folE2 (GTP cyclohydrolase FolE2), Bordetella pertussis [Q7VV88]

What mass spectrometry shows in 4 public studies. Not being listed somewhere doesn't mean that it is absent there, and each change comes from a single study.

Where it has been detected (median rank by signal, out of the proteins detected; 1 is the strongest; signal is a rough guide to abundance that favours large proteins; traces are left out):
cultured cells: #630 of 1500 (3 studies, 330 to 1100)

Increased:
iron-depleted vs iron-replete medium, hfq mutant, in Bordetella pertussis Tohama I cultured in Steiner-Scholte medium: 3.6-fold (n=4)

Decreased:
hfq deletion vs wild type, both in iron-replete medium, in Bordetella pertussis Tohama I cultured in Steiner-Scholte medium: 2.2-fold (n=4)